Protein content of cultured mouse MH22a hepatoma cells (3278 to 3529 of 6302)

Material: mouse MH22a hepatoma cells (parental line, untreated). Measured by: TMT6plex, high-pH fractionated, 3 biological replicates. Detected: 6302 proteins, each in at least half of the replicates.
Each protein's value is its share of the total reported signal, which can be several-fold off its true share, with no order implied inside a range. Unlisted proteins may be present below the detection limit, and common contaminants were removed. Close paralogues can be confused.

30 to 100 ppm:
gene	accession	name
Aar2	Q9D2V5	Protein AAR2 homolog
Abhd11	Q8K4F5	sn-1-specific diacylglycerol lipase ABHD11
Abt1	Q9QYL7	Activator of basal transcription 1
Acad8	A0A0R4J0P1	Acyl-Coenzyme A dehydrogenase family, member 8
Adprh	P54923	ADP-ribosylhydrolase ARH1
Aip	O08915	AH receptor-interacting protein
Akap8l	Q5RL57	A kinase (PRKA) anchor protein 8-like
Aldh5a1	B2RS41	Aldhehyde dehydrogenase family 5, subfamily A1
Aldh7a1	Q9DBF1	Alpha-aminoadipic semialdehyde dehydrogenase
Ankzf1	J3QM81	Ankyrin repeat and zinc finger domain-containing protein 1
Ap1ar	E9PYF7	AP1AR
Arf3	P61205	ADP-ribosylation factor 3
Arl8a	Q8VEH3	ADP-ribosylation factor-like protein 8A
Armc1	Q9D7A8	Armadillo repeat-containing protein 1
Arpin	Q9D0A3	Arpin
Aspm	Q8CJ27	Abnormal spindle-like microcephaly-associated protein homolog
Atg3	Q9CPX6	Ubiquitin-like-conjugating enzyme ATG3
Atp11b	A0A0G2JE89	Phospholipid-transporting ATPase
Atpsckmt	Q9D1Z3	ATP synthase subunit C lysine N-methyltransferase
Axin2	O88566	Axin-2
Bap1	Q99PU7	Ubiquitin carboxyl-terminal hydrolase BAP1
Bcas2	Q9D287	Pre-mRNA-splicing factor SPF27
Bcl2l1	A2AHX9	Bcl-2-like protein 1
Bltp1	A2AAE1	Bridge-like lipid transfer protein family member 1
Bnip3	O55003	BCL2/adenovirus E1B 19 kDa protein-interacting protein 3
Bop1	P97452	Ribosome biogenesis protein BOP1
Bphl	Q8R164	Serine hydrolase BPHL
Brcc3	P46737	Lys-63-specific deubiquitinase BRCC36
Brd4	Q3UH70	Bromodomain-containing protein 4
Bud31	Q6PGH1	Protein BUD31 homolog
Cbl	A0A0U1RQ85	E3 ubiquitin-protein ligase CBL
Ccdc86	Q9JJ89	Coiled-coil domain-containing protein 86
Ccna2	P51943	Cyclin-A2
Cd2bp2	Q9CWK3	CD2 antigen cytoplasmic tail-binding protein 2
Cdc42bpg	Q80UW5	Serine/threonine-protein kinase MRCK gamma
Cebpb	P28033	CCAAT/enhancer-binding protein beta
Cenpb	P27790	Major centromere autoantigen B
Cep85	A2A9K3	Centrosomal protein of 85 kDa
Cers2	D3YTM0	Ceramide synthase 2
Cfap20	Q8BTU1	Cilia- and flagella-associated protein 20
Chd2	E9PZM4	Chromodomain-helicase-DNA-binding protein 2
Chd6	A3KFM7	Chromodomain-helicase-DNA-binding protein 6
Cisd1	Q91WS0	CDGSH iron-sulfur domain-containing protein 1
Col18a1	E9QPX1	Collagen alpha-1(XVIII) chain
Comtd1	H3BJ37	Catechol O-methyltransferase domain-containing protein 1
Cox7c	P17665	Cytochrome c oxidase subunit 7C, mitochondrial
Crlf3	Q9Z2L7	Cytokine receptor-like factor 3
Cyb5r1	Q9DB73	NADH-cytochrome b5 reductase 1
Cybc1	Q3TYS2	Cytochrome b-245 chaperone 1
Cyld	Q80TQ2	Ubiquitin carboxyl-terminal hydrolase CYLD
Dab2ip	A2AUX3	Disabled homolog 2-interacting protein
Daglb	Q91WC9	Diacylglycerol lipase-beta
Dazap1	Q3UGB5	DAZ associated protein 1, isoform CRA_b
Dck	P43346	Deoxycytidine kinase
Dhdh	Q9DBB8	Trans-1,2-dihydrobenzene-1,2-diol dehydrogenase
Dph5	Q9CWQ0	Diphthine methyl ester synthase
Drosha	F6QX82	Ribonuclease 3
Dync1li2	Q6PDL0	Cytoplasmic dynein 1 light intermediate chain 2
Ece1	Q4PZA2	Endothelin-converting enzyme 1
Echdc1	Q9D9V3	Ethylmalonyl-CoA decarboxylase
Edf1	Q9JMG1	Endothelial differentiation-related factor 1
Edrf1	E9Q9F9	Erythroid differentiation-related factor 1
Eif2b4	D3Z780	Translation initiation factor eIF-2B subunit delta
Eipr1	Q8K0G5	EARP and GARP complex-interacting protein 1
Elovl5	Q8BHI7	Very long chain fatty acid elongase 5
Emc2	Q6A0D1	ER membrane protein complex subunit 2
Entpd5	Q3TQC7	Ectonucleoside triphosphate diphosphohydrolase 5
Ercc3	P49135	General transcription and DNA repair factor IIH helicase/translocase subunit XPB
Exoc6	Q3U9D6	Exocyst complex component 6
Fads1	Q920L1	Acyl-CoA (8-3)-desaturase
Fhod3	Q76LL6	FH1/FH2 domain-containing protein 3
Fkbp1a	P26883	Peptidyl-prolyl cis-trans isomerase FKBP1A
Flad1	Q8R123	FAD synthase
G3UWD7	G3UWD7	
Gipc1	Q9Z0G0	PDZ domain-containing protein GIPC1
Golm1	Q91XA2	Golgi membrane protein 1
Gpsm1	Q6IR34	G-protein-signaling modulator 1
Gpx4	F7A8H6	Phospholipid hydroperoxide glutathione peroxidase, mitochondrial
Gramd4	D3YUE7	GRAM domain-containing protein 4
Grhpr	Q3T9Z2	Glyoxylate reductase/hydroxypyruvate reductase
Gys1	Q9Z1E4	Glycogen [starch] synthase, muscle
Haus7	Q8BKT8	HAUS augmin-like complex subunit 7
Hexa	P29416	Beta-hexosaminidase subunit alpha
Hexb	P20060	Beta-hexosaminidase subunit beta
Hmgcl	P38060	Hydroxymethylglutaryl-CoA lyase, mitochondrial
Hnrnph2	P70333	Heterogeneous nuclear ribonucleoprotein H2
Hpdl	Q8K248	4-hydroxyphenylpyruvate dioxygenase-like protein
Hps5	E9Q3X4	Hermansky-Pudlak syndrome 5 protein homolog
Hs2st1	Q8R3H7	Heparan sulfate 2-O-sulfotransferase 1
Igsf3	A0A0A6YX40	Immunoglobulin superfamily member 3
Impa2	Q3U3B7	Inositol (Myo)-1(Or 4)-monophosphatase 2, isoform CRA_b
Inadl	A2ADS6	InaD-like protein
Ints10	A0A0R4J0V1	Integrator complex subunit 10
Kdm1a	A3KG93	Lysine-specific histone demethylase 1A
Khk	A0A0J9YU79	Ketohexokinase
Khnyn	Q80U38	Protein KHNYN
Kif26b	Q7TNC6	Kinesin-like protein KIF26B
Kirrel1	Q80W68	Kin of IRRE-like protein 1
Kpna3	O35344	Importin subunit alpha-4
Ksr1	Q61097	Kinase suppressor of Ras 1
Kti12	Q9D1R2	Protein KTI12 homolog
Kxd1	E9QNP0	KxDL motif-containing protein 1
Lmf1	Q3U3R4	Lipase maturation factor 1
Lnpk	Q7TQ95	Endoplasmic reticulum junction formation protein lunapark
Lpcat3	Q91V01	Lysophospholipid acyltransferase 5
Lrrc57	A2AKH7	Leucine-rich repeat-containing protein 57
LRWD1	Q8BUI3	Leucine-rich repeat and WD repeat-containing protein 1
Lsm8	Q6ZWM4	U6 snRNA-associated Sm-like protein LSm8
Mak16	Q8BGS0	Protein MAK16 homolog
Manf	F6T4L3	Mesencephalic astrocyte-derived neurotrophic factor
Mapk8	A6P3E4	Mitogen-activated protein kinase
Med24	A6PW47	Mediator of RNA polymerase II transcription subunit 24
Mettl2	Q8BMK1	tRNA N(3)-cytidine methyltransferase METTL2
Mindy3	Q9CV28	Ubiquitin carboxyl-terminal hydrolase MINDY-3
Mkln1	O89050	Muskelin
Mmgt1	Q8K273	ER membrane protein complex subunit 5
Mphosph6	Q9D1Q1	M-phase phosphoprotein 6
Mrpl22	Q8BU88	Large ribosomal subunit protein uL22m
Mrpl3	D3Z456	39S ribosomal protein L3, mitochondrial
Mrpl32	Q9DCI9	Large ribosomal subunit protein bL32m
Mrps25	Q9D125	Small ribosomal subunit protein mS25
Mrtfb	G3X8R8	Megakaryoblastic leukemia 2 isoform 3
Mtus1	A0A0R4J1L9	Microtubule-associated tumor suppressor 1 homolog
Naa16	Q9DBB4	N-alpha-acetyltransferase 16, NatA auxiliary subunit
Naxd	J3QMM7	ATP-dependent (S)-NAD(P)H-hydrate dehydratase
Nbeal1	E9PYP2	Protein Nbeal1
Nbr1	A1L329	Neighbor of Brca1 gene 1
Ndc1	Q8VCB1	Nucleoporin NDC1
Ndufaf7	Q9CWG8	Protein arginine methyltransferase NDUFAF7, mitochondrial
Nek7	Q9ES74	Serine/threonine-protein kinase Nek7
Neurl4	H3BJZ3	Neuralized-like protein 4
Nhp2	Q9CRB2	H/ACA ribonucleoprotein complex subunit 2
Nktr	P30415	NK-tumor recognition protein
Nosip	Q9D6T0	Nitric oxide synthase-interacting protein
Nsrp1	Q5NCR9	Nuclear speckle splicing regulatory protein 1
Nsun4	Q9CZ57	5-cytosine rRNA methyltransferase NSUN4
Ntmt1	Q8R2U4	N-terminal Xaa-Pro-Lys N-methyltransferase 1
Nup37	Q9CWU9	Nucleoporin Nup37
Otud4	A0A0R4J260	OTU domain-containing protein 4
Otud6b	A0A0A0MQF5	OTU domain-containing protein 6B
Paip1	D3Z3J6	Polyadenylate-binding protein-interacting protein 1
Pald1	A0A0R4J007	Paladin
Pan2	Q8BGF7	PAN2-PAN3 deadenylation complex catalytic subunit Pan2
Parva	Q3UF75	Alpha-parvin
Pet100	A0A140LIT5	Protein PET100 homolog, mitochondrial
Pex11b	Q9Z210	Peroxisomal membrane protein 11B
Pfdn5	Q9WU28	Prefoldin subunit 5
Pgls	Q9CQ60	6-phosphogluconolactonase
Phf5a	P83870	PHD finger-like domain-containing protein 5A
Pigt	Q8BXQ2	GPI-anchor transamidase component PIGT
Pik3r2	O08908	Phosphatidylinositol 3-kinase regulatory subunit beta
Plekho2	Q8K124	Pleckstrin homology domain-containing family O member 2
Plrg1	D3Z4V1	Pleiotropic regulator 1
Pmm2	Q545N8	Phosphomannomutase
Pnpla8	E9PXB0	Calcium-independent phospholipase A2-gamma
Polr1g	Q76KJ5	DNA-directed RNA polymerase I subunit RPA34
Ppp1r21	Q3TDD9	Protein phosphatase 1 regulatory subunit 21
Prpf38b	Q80SY5	Pre-mRNA-splicing factor 38B
Psmd9	Q9CR00	26S proteasome non-ATPase regulatory subunit 9
Psmg2	Q9EST4	Proteasome assembly chaperone 2
Ptbp3	Q8BHD7	Polypyrimidine tract-binding protein 3
Ptges	Q9JM51	Prostaglandin E synthase
Pus7l	Q8CE46	Pseudouridylate synthase PUS7L
Pwwp3a	Q6DID5	PWWP domain-containing DNA repair factor 3A
Qser1	A0A338P6K9	Glutamine and serine-rich protein 1
Rab12	P35283	Ras-related protein Rab-12
Rab23	P35288	Ras-related protein Rab-23
Rab6a	P35279	Ras-related protein Rab-6A
Rab9	A2AFP5	Ras-related protein Rab-9A
Rad1	Q9QWZ1	Cell cycle checkpoint protein RAD1
Ralgapb	A2ACC6	Ral GTPase-activating protein subunit beta
Rasa2	P58069	Ras GTPase-activating protein 2
Rbm27	Q5SFM8	RNA-binding protein 27
Rbm7	Q14A95	MCG9666, isoform CRA_d
Rbmxl1	Q91VM5	RNA binding motif protein, X-linked-like-1
Rdh13	A0A0R4J1N8	Retinol dehydrogenase 13
Rexo2	Q9D8S4	Oligoribonuclease, mitochondrial
Rhoa	Q4VAE6	Ras family member A
Rilpl1	Q9JJC6	RILP-like protein 1
Rin3	P59729	Ras and Rab interactor 3
Ripk2	P58801	Receptor-interacting serine/threonine-protein kinase 2
Rngtt	O55236	mRNA-capping enzyme
Rps27	A0A0G2JDW7	40S ribosomal protein S27
Rps27a	P62983	Ubiquitin-ribosomal protein eS31 fusion protein
Rps6ka1	E9PWV3	Ribosomal protein S6 kinase
Scamp2	Q3TAL2	Secretory carrier membrane protein 2
Sccpdh	Q8R127	Saccharopine dehydrogenase-like oxidoreductase
Scp2	P32020	Sterol carrier protein 2
Scrn2	Q8VCA8	Secernin-2
Sh2b1	Q91ZM2	SH2B adapter protein 1
Sigmar1	O55242	Sigma non-opioid intracellular receptor 1
Slc30a7	Q9JKN1	Zinc transporter 7
Slc35b2	Q91ZN5	Adenosine 3'-phospho 5'-phosphosulfate transporter 1
Snrpa1	P57784	U2 small nuclear ribonucleoprotein A'
Snx16	Q8C080	Sorting nexin-16
Snx17	Q8BVL3	Sorting nexin-17
Sord	Q64442	Sorbitol dehydrogenase
Spc25	A2AUT1	Kinetochore protein Spc25
Spin1	Q61142	Spindlin-1
Srsf9	Q9D0B0	Serine/arginine-rich splicing factor 9
St7	Q99M96	Suppressor of tumorigenicity 7 protein
Stk24	Q3U335	Mammalian sterile twenty 3 kinase
Stx7	O70439	Syntaxin-7
Tab1	Q8CF89	TGF-beta-activated kinase 1 and MAP3K7-binding protein 1
Taok3	Q8BYC6	Serine/threonine-protein kinase TAO3
Tbc1d23	Q8K0F1	TBC1 domain family member 23
Terf2	D3YZ08	Telomeric repeat-binding factor 2
Tfb1m	Q8JZM0	Dimethyladenosine transferase 1, mitochondrial
Tgfbr2	Q62312	TGF-beta receptor type-2
Timmdc1	Q8BUY5	Complex I assembly factor TIMMDC1, mitochondrial
Tnpo1	Q8BFY9	Transportin-1
Tnrc6b	Q8BKI2	Trinucleotide repeat-containing gene 6B protein
Tonsl	G3UW83	Nuclear factor of kappa light polypeptide gene enhancer in B-cells inhibitor-like 2
Trappc13	Q3TIR1	Trafficking protein particle complex subunit 13
Trip6	B2RS30	Thyroid hormone receptor interactor 6
Trmt10a	A0A0R4J205	tRNA methyltransferase 10 homolog A
Trpm7	A2AI57	Transient receptor potential cation channel subfamily M member 7
Tsc2	Q61037	Tuberin
Ttf2	Q5NC05	Transcription termination factor 2
Tubb5	P99024	Tubulin beta-5 chain
Twf2	Q9Z0P5	Twinfilin-2
Txndc12	Q9CQU0	Thioredoxin domain-containing protein 12
Txnip	Q8BG60	Thioredoxin-interacting protein
Txnrd2	A0A0M3HEQ0	Thioredoxin reductase 2, mitochondrial
Uaca	A0A0R4J0S7	Uveal autoantigen with coiled-coil domains and ankyrin repeats
Ubac1	Q8VDI7	Ubiquitin-associated domain-containing protein 1
Ube2c	A2A4Z0	Ubiquitin-conjugating enzyme E2 C
Ube2q1	Q7TSS2	Ubiquitin-conjugating enzyme E2 Q1
Ubn2	Q80WC1	Ubinuclein-2
Ubr3	Q5U430	E3 ubiquitin-protein ligase UBR3
Ubxn7	G5E8R8	UBX domain-containing protein 7
Unc13d	B2RUP2	Protein unc-13 homolog D
Usp32	F8VPZ3	Ubiquitin carboxyl-terminal hydrolase 32
Usp48	A2ALR9	Ubiquitin carboxyl-terminal hydrolase 48
Vamp4	O70480	Vesicle-associated membrane protein 4
Vcpkmt	Q8C436	Protein N-lysine methyltransferase METTL21D
Vezf1	Q5SXC4	Protein Vezf1
Vps39	Q8R5L3	Vam6/Vps39-like protein
Vti1b	Q91XH6	Vesicle transport through interaction with t-SNAREs 1B homolog
Wdr13	Q32P16	WD repeat domain 13
Wdr20	Q3UWE6	MCG14935, isoform CRA_a
Wee1	P47810	Wee1-like protein kinase
Whsc1l1	D3Z197	Histone-lysine N-methyltransferase NSD3
Xpnpep3	B7ZMP1	Xaa-Pro aminopeptidase 3
Zbtb21	E9Q3R9	Protein Zbtb21
Zc3h7b	F8VPP8	Protein Zc3h7b
Zcchc4	Q8BKW4	rRNA N(6)-adenosine-methyltransferase ZCCHC4
Zfand6	Q9DCH6	AN1-type zinc finger protein 6
Zfp148	Q548L0	G-rich box-binding protein Berf-1
Zmynd11	D3YY85	Zinc finger MYND domain-containing protein 11
Znf532	Q6NXK2	Zinc finger protein 532
Znf609	Q8BZ47	Zinc finger protein 609